Title: Human iPSC (Ff-I01) differentiation to hepatocyte-like cells in 2D culture: day 21 versus undifferentiated iPSCs (1 to 262 of 5772)

Human induced pluripotent stem cells of the Ff-I01 line were differentiated in two-dimensional culture towards hepatocyte-like cells. The protocol passes through definitive endoderm, hepatic endoderm and immature hepatocyte-like stages before reaching more mature hepatocyte-like cells. Here, whole-cell proteomes at day 21, the end of the protocol, are compared with the undifferentiated iPSCs at day 0. Stem cell-derived hepatocytes are studied as a renewable substitute for scarce primary human hepatocytes in drug toxicity testing.

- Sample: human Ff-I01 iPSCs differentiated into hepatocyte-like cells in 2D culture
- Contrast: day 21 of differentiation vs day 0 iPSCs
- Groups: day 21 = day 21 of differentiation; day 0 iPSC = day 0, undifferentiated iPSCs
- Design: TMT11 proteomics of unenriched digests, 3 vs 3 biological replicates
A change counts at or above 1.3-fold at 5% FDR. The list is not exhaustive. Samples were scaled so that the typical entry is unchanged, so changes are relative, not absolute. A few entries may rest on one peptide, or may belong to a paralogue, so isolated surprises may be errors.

Of 8427 proteins tested, 2908 were higher and 2864 lower in “day 21” than in “day 0 iPSC”.

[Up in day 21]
Symbol	Name	Factor	Same direction in
FABP1	Fatty acid-binding protein, liver	670×	2/2
GSTA1	Glutathione S-transferase A1	630×	3/3
DUOXA2	Dual oxidase maturation factor 2	420×	3/3
HSD17B2	17-beta-hydroxysteroid dehydrogenase type 2	390×	3/3
RBP2	Retinol-binding protein 2	290×	3/3
SPINK1	Serine protease inhibitor Kazal-type 1	290×	3/3
CEACAM20	Cell adhesion molecule CEACAM20	260×	2/2
CPS1	Carbamoyl-phosphate synthase [ammonia], mitochondrial	180×	3/3
PLA2G12B	Group XIIB secretory phospholipase A2-like protein	180×	3/3
AGT	Angiotensinogen	160×	3/3
SLC22A9	Organic anion transporter 7	150×	2/2
HPGD	15-hydroxyprostaglandin dehydrogenase [NAD(+)]	150×	3/3
ASGR1	Asialoglycoprotein receptor 1	140×	3/3
ANPEP	Aminopeptidase N	140×	3/3
HMGCS2	Hydroxymethylglutaryl-CoA synthase, mitochondrial	140×	3/3
GGT1	Glutathione hydrolase 1 proenzyme	140×	3/3
SQOR	Sulfide:quinone oxidoreductase, mitochondrial	130×	3/3
ABCC3	ATP-binding cassette sub-family C member 3	130×	3/3
MTTP	Microsomal triglyceride transfer protein large subunit	130×	3/3
HKDC1	Hexokinase HKDC1	120×	3/3
KYNU	Kynureninase	120×	2/2
LBP	Lipopolysaccharide-binding protein	120×	2/2
GLYAT	Glycine N-acyltransferase	110×	3/3
ACSL5	Long-chain-fatty-acid--CoA ligase 5	110×	3/3
CCL15	C-C motif chemokine 15	110×	3/3
PAG1	Phosphoprotein associated with glycosphingolipid-enriched microdomains 1	110×	2/2
STOM	Stomatin	110×	3/3
NXNL1	Nucleoredoxin-like protein 1	110×	3/3
FMO5	Flavin-containing monooxygenase 5	100×	3/3
PDZK1	Na(+)/H(+) exchange regulatory cofactor NHE-RF3	98×	3/3
ASGR2	Asialoglycoprotein receptor 2	98×	3/3
UGT2B11	UDP-glucuronosyltransferase 2B11	96×	3/3
AGA	N(4)-(beta-N-acetylglucosaminyl)-L-asparaginase	95×	2/2
REEP6	Receptor expression-enhancing protein 6	92×	3/3
ANGPTL3	Angiopoietin-related protein 3	89×	3/3
ACADL	Long-chain specific acyl-CoA dehydrogenase, mitochondrial	84×	3/3
MAT1A	S-adenosylmethionine synthase isoform type-1	83×	3/3
ACAA1	3-ketoacyl-CoA thiolase, peroxisomal	80×	3/3
DUSP9	Dual specificity protein phosphatase 9	79×	3/3
SERPINA3	Alpha-1-antichymotrypsin	76×	3/3
SCARB1	Scavenger receptor class B member 1	76×	3/3
CYP3A7	Cytochrome P450 3A7	75×	3/3
DGAT1	Diacylglycerol O-acyltransferase 1	74×	3/3
SLC46A1	Proton-coupled folate transporter	74×	3/3
SLC25A20	Mitochondrial carnitine/acylcarnitine carrier protein	73×	3/3
CTSB	Cathepsin B	72×	3/3
ENTPD5	Ectonucleoside triphosphate diphosphohydrolase 5	71×	3/3
UGT2B7	UDP-glucuronosyltransferase 2B7	70×	3/3
SLC25A42	Mitochondrial coenzyme A transporter SLC25A42	67×	3/3
MUSTN1	Musculoskeletal embryonic nuclear protein 1	67×	3/3
XPNPEP2	Xaa-Pro aminopeptidase 2	65×	3/3
DPP4	Dipeptidyl peptidase 4	65×	3/3
HSD17B11	Estradiol 17-beta-dehydrogenase 11	62×	3/3
RGN	Regucalcin	62×	2/2
SAA2	Serum amyloid A protein	61×	3/3
HGD	Homogentisate 1,2-dioxygenase	61×	3/3
DDC	Aromatic-L-amino-acid decarboxylase	61×	2/2
ABAT	4-aminobutyrate aminotransferase, mitochondrial	61×	3/3
FGL1	Fibrinogen-like protein 1	61×	3/3
C10orf90	Centrosomal protein C10orf90	60×	3/3
ITPKA	Inositol-trisphosphate 3-kinase A	59×	3/3
GLTPD2	Glycolipid transfer protein domain-containing protein 2	58×	3/3
HYAL1	Hyaluronidase-1	57×	2/2
LGALS3	Galectin-3	56×	3/3
STBD1	Starch-binding domain-containing protein 1	56×	3/3
FMO1	Flavin-containing monooxygenase 1	56×	3/3
S100A16	Protein S100-A16	55×	3/3
PON2	Serum paraoxonase/arylesterase 2	54×	3/3
S100A14	Protein S100-A14	54×	3/3
CFB	Complement factor B	52×	3/3
SLC17A5	Sialin	51×	3/3
IYD	Iodotyrosine deiodinase 1	51×	3/3
SULT2A1	Sulfotransferase 2A1	50×	3/3
MVP	Major vault protein	49×	3/3
AKR1C1	Aldo-keto reductase family 1 member C1	48×	3/3
MAN1A1	Mannosyl-oligosaccharide 1,2-alpha-mannosidase IA	48×	3/3
ALDH1A1	Aldehyde dehydrogenase 1A1	47×	3/3
HSD3B7	3 beta-hydroxysteroid dehydrogenase type 7	47×	3/3
C3	Complement C3	46×	3/3
DHRS7	Dehydrogenase/reductase SDR family member 7	45×	3/3
FN1	Fibronectin	45×	3/3
HPD	4-hydroxyphenylpyruvate dioxygenase	44×	2/2
GBP2	Guanylate-binding protein 2	44×	3/3
BHMT	Betaine--homocysteine S-methyltransferase 1	44×	3/3
PNMA2	Paraneoplastic antigen Ma2	44×	3/3
CFI	Complement factor I	43×	3/3
CYP4F3	Cytochrome P450 4F3	43×	3/3
LY75	Lymphocyte antigen 75	42×	2/2
INPP4B	Type II inositol 3,4-bisphosphate 4-phosphatase	42×	3/3
DUOX1	Dual oxidase 1	42×	3/3
VIL1	Villin-1	41×	3/3
ZBED2	Zinc finger BED domain-containing protein 2	41×	3/3
COBLL1	Cordon-bleu protein-like 1	41×	3/3
PAQR7	Membrane progestin receptor alpha	40×	3/3
GJB1	Gap junction beta-1 protein	40×	3/3
FTCD	Formimidoyltransferase-cyclodeaminase	40×	3/3
ACSL1	Long-chain-fatty-acid--CoA ligase 1	40×	3/3
ALDH8A1	2-aminomuconic semialdehyde dehydrogenase	39×	2/2
ABCC6	ATP-binding cassette sub-family C member 6	39×	3/3
SLC25A18	Mitochondrial glutamate carrier 2	39×	3/3
FCGRT	IgG receptor FcRn large subunit p51	39×	3/3
MIA2	Melanoma inhibitory activity protein 2	39×	3/3
CFH	Complement factor H	38×	3/3
VCAM1	Vascular cell adhesion protein 1	38×	3/3
CDH6	Cadherin-6	38×	3/3
AADAC	Arylacetamide deacetylase	37×	2/2
ACTN2	Alpha-actinin-2	37×	3/3
GATM	Glycine amidinotransferase, mitochondrial	36×	3/3
ZG16	Zymogen granule membrane protein 16	35×	2/2
AGPAT3	1-acyl-sn-glycerol-3-phosphate acyltransferase gamma	35×	3/3
FKBP11	Peptidyl-prolyl cis-trans isomerase	34×	3/3
DUOX2	Dual oxidase 2	34×	3/3
CA2	Carbonic anhydrase 2	34×	3/3
SIAE	Sialate O-acetylesterase	33×	3/3
MAOB	Amine oxidase [flavin-containing] B	33×	3/3
P4HA1	Prolyl 4-hydroxylase subunit alpha-1	33×	3/3
FILIP1L	Filamin A-interacting protein 1-like	33×	3/3
P2RX4	P2X purinoceptor	32×	3/3
DPP7	Dipeptidyl peptidase 2	32×	3/3
CTSA	Lysosomal protective protein	32×	3/3
ACADSB	Short/branched chain specific acyl-CoA dehydrogenase, mitochondrial	32×	3/3
EHHADH	Peroxisomal bifunctional enzyme	31×	3/3
RHOB	Rho-related GTP-binding protein RhoB	31×	3/3
HABP2	Factor VII-activating protease	31×	3/3
LMF2	Lipase maturation factor 2	30×	3/3
GPR39	G-protein coupled receptor 39	30×	2/2
GNS	N-acetylglucosamine-6-sulfatase	30×	3/3
TMEM120A	Transmembrane protein 120A	30×	3/3
IL18	Interleukin-18	30×	2/2
A1CF	APOBEC1 complementation factor	29×	3/3
IL1RAP	Interleukin-1 receptor accessory protein	29×	3/3

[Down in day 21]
Gene	Protein name	Factor	Same direction in
NFYA	Nuclear transcription factor Y subunit alpha	240×	2/2
TMSB15B	Thymosin beta-15B	130×	3/3
SLC7A3	Cationic amino acid transporter 3	100×	3/3
POU5F1	POU domain, class 5, transcription factor 1	98×	3/3
DPPA4	Developmental pluripotency-associated protein 4	78×	3/3
SNCG	Gamma-synuclein	64×	3/3
THY1	Thy-1 membrane glycoprotein	61×	3/3
OIP5	Protein Mis18-beta	54×	2/2
UCHL1	Ubiquitin carboxyl-terminal hydrolase isozyme L1	52×	3/3
UBE2C	Ubiquitin-conjugating enzyme E2 C	49×	3/3
PTBP2	Polypyrimidine tract-binding protein 2	48×	3/3
SYN2	Synapsin-2	46×	2/2
FXYD6	FXYD domain-containing ion transport regulator 6	46×	2/2
NASP	Nuclear autoantigenic sperm protein	43×	3/3
MASTL	Serine/threonine-protein kinase greatwall	39×	3/3
ADISSP	Adipose-secreted signaling protein	37×	3/3
CCNB1	G2/mitotic-specific cyclin-B1	37×	3/3
ATP1A2	Sodium/potassium-transporting ATPase subunit alpha-2	36×	3/3
FSBP	Fibrinogen silencer-binding protein	36×	3/3
NUDT10	Diphosphoinositol polyphosphate phosphohydrolase 3-alpha	35×	3/3
POLE3	DNA polymerase epsilon subunit 3	35×	3/3
LCK	Non-specific protein-tyrosine kinase	34×	3/3
PLK1	Serine/threonine-protein kinase PLK1	32×	3/3
CCNB2	G2/mitotic-specific cyclin-B2	31×	2/2
MCM2	DNA replication licensing factor MCM2	31×	3/3
TRIM22	E3 ubiquitin-protein ligase TRIM22	30×	3/3
CD200	OX-2 membrane glycoprotein	30×	3/3
EFS	Embryonal Fyn-associated substrate	29×	3/3
ADD2	Beta-adducin	28×	3/3
BRIP1	Fanconi anemia group J protein	28×	3/3
TOP2A	DNA topoisomerase 2-alpha	28×	3/3
SKA2	Spindle and kinetochore-associated protein 2	28×	3/3
NOVA2	RNA-binding protein Nova-2	27×	3/3
WDHD1	WD repeat and HMG-box DNA-binding protein 1	27×	3/3
WDR54	WD repeat-containing protein 54	26×	2/2
UBE2T	Ubiquitin-conjugating enzyme E2 T	26×	3/3
MCM7	DNA replication licensing factor MCM7	26×	3/3
MCM4	DNA replication licensing factor MCM4	26×	3/3
KIF2C	Kinesin-like protein KIF2C	26×	3/3
TCF3	Transcription factor E2-alpha	26×	3/3
SFRP2	Secreted frizzled-related protein 2	26×	3/3
TK1	Thymidine kinase	25×	3/3
GINS2	DNA replication complex GINS protein PSF2	25×	3/3
LRAT	Lecithin retinol acyltransferase	25×	3/3
HPRT1	Hypoxanthine-guanine phosphoribosyltransferase	25×	3/3
TYMS	Thymidylate synthase	25×	3/3
POLR3G	DNA-directed RNA polymerase III subunit RPC7	25×	3/3
CKMT1A	Creatine kinase U-type, mitochondrial	25×	3/3
KPNA2	Importin subunit alpha-1	25×	3/3
SIX4	Homeobox protein SIX4	24×	2/2
CDK1	Cyclin-dependent kinase 1	24×	3/3
NCAPD2	Condensin complex subunit 1	24×	3/3
PTTG1	Securin	24×	3/3
ECT2	Protein ECT2	24×	3/3
KCTD14	BTB/POZ domain-containing protein KCTD14	23×	3/3
RRM2	Ribonucleoside-diphosphate reductase subunit M2	23×	3/3
CDKN2AIPNL	CDKN2AIP N-terminal-like protein	23×	3/3
MCM3	DNA replication licensing factor MCM3	23×	3/3
CRABP1	Cellular retinoic acid-binding protein 1	23×	3/3
TACC3	Transforming acidic coiled-coil-containing protein 3	23×	3/3
MCM6	DNA replication licensing factor MCM6	23×	3/3
GINS3	DNA replication complex GINS protein PSF3	22×	3/3
DNMT3B	DNA (cytosine-5)-methyltransferase 3B	22×	3/3
GAP43	Neuromodulin	21×	3/3
SNCB	Beta-synuclein	21×	2/2
TIPIN	TIMELESS-interacting protein	21×	3/3
ACBD7	Acyl-CoA-binding domain-containing protein 7	20×	3/3
F5H1R7		20×	3/3
CENPH	Centromere protein H	20×	3/3
LIG1	DNA ligase 1	20×	3/3
ARHGAP19	Rho GTPase-activating protein 19	20×	3/3
GMNN	Geminin	19×	2/2
GINS4	DNA replication complex GINS protein SLD5	19×	3/3
KIF11	Kinesin-like protein KIF11	19×	3/3
TTK	Dual specificity protein kinase TTK	19×	3/3
WRAP73	WD repeat-containing protein WRAP73	19×	3/3
OSBPL1A	Oxysterol-binding protein-related protein 1	19×	3/3
CDCA5	Sororin	19×	3/3
TCEAL2	Transcription elongation factor A protein-like 2	18×	2/2
KCTD1	BTB/POZ domain-containing protein KCTD1	18×	2/2
PMEL	Melanocyte protein PMEL	18×	3/3
VAT1L	Synaptic vesicle membrane protein VAT-1 homolog-like	18×	3/3
TPX2	Targeting protein for Xklp2	18×	3/3
PTPRZ1	Receptor-type tyrosine-protein phosphatase zeta	18×	3/3
RRM1	Ribonucleoside-diphosphate reductase large subunit	17×	3/3
ANP32E	Acidic leucine-rich nuclear phosphoprotein 32 family member E	17×	3/3
PRTFDC1	Phosphoribosyltransferase domain-containing protein 1	17×	3/3
HMGN5	High mobility group nucleosome-binding domain-containing protein 5	17×	3/3
MT1X	Metallothionein-1X	17×	2/2
SALL2	Sal-like protein 2	17×	3/3
CDCA7L	Cell division cycle-associated 7-like protein	17×	3/3
GPM6B	Neuronal membrane glycoprotein M6-b	17×	3/3
BRCA1	Breast cancer type 1 susceptibility protein	16×	3/3
TRIP13	Pachytene checkpoint protein 2 homolog	16×	3/3
FSD1	Fibronectin type III and SPRY domain-containing protein 1	16×	3/3
TFAP4	Transcription factor AP-4	16×	2/2
UBE2S	Ubiquitin-conjugating enzyme E2 S	16×	3/3
POLE2	DNA polymerase epsilon subunit 2	16×	3/3
INCENP	Inner centromere protein	16×	3/3
SH3BGR	SH3 domain-binding glutamic acid-rich protein	16×	3/3
AKR1B1	Aldo-keto reductase family 1 member B1	15×	3/3
NDC80	Kinetochore protein NDC80 homolog	15×	3/3
STMN2	Stathmin	15×	3/3
L1TD1	LINE-1 type transposase domain-containing protein 1	15×	3/3
DNA2	DNA replication ATP-dependent helicase/nuclease DNA2	15×	3/3
RCC2	Protein RCC2	15×	3/3
DLGAP5	Disks large-associated protein 5	15×	3/3
PODXL	Podocalyxin	15×	3/3
HMMR	Hyaluronan mediated motility receptor	15×	3/3
ASF1B	Histone chaperone ASF1B	14×	3/3
NUDT1	Oxidized purine nucleoside triphosphate hydrolase	14×	3/3
IFT57	Intraflagellar transport protein 57 homolog	14×	3/3
ID1	DNA-binding protein inhibitor ID-1	14×	3/3
ZMAT4	Zinc finger matrin-type protein 4	14×	2/2
PRKAR2B	cAMP-dependent protein kinase type II-beta regulatory subunit	14×	3/3
CRMP1	Dihydropyrimidinase-related protein 1	14×	3/3
DUT	Deoxyuridine 5'-triphosphate nucleotidohydrolase, mitochondrial	14×	3/3
RCOR2	REST corepressor 2	14×	3/3
PAICS	Bifunctional phosphoribosylaminoimidazole carboxylase/phosphoribosylaminoimidazole succinocarboxamide synthetase	14×	3/3
SKA1	SKA complex subunit 1	14×	3/3
ALPL	Alkaline phosphatase, tissue-nonspecific isozyme	14×	3/3
RNF138	E3 ubiquitin-protein ligase RNF138	14×	3/3
CDCA2	Cell division cycle-associated protein 2	13×	3/3
UHRF1	E3 ubiquitin-protein ligase UHRF1	13×	3/3
HELLS	Lymphoid-specific helicase	13×	3/3
RNASEH2A	Ribonuclease H2 subunit A	13×	3/3
SAAL1	Protein SAAL1	13×	3/3
ERCC6L	DNA excision repair protein ERCC-6-like	13×	3/3
UBE2E1	Ubiquitin-conjugating enzyme E2 E1	13×	3/3
GNG4	Guanine nucleotide-binding protein G(I)/G(S)/G(O) subunit gamma-4	13×	2/2
HIKESHI	Protein Hikeshi	13×	3/3

Liver-associated proteins rise strongly, including FABP1, GSTA1, CPS1, angiotensinogen, ASGR1, MTTP, HMGCS2 and the anion transporter SLC22A9, while the pluripotency factors POU5F1 and DPPA4 and mitotic proteins such as cyclin B1, PLK1, UBE2C and MCM2 fall, consistent with exit from a proliferating stem-cell state. Several proteins more typical of intestinal epithelium (RBP2, CEACAM20, ANPEP) also increase, a reminder that these cultures are heterogeneous and only partly hepatocyte-like. Neuronal-type proteins expressed by iPSCs, such as UCHL1, SYN2 and gamma-synuclein, decrease.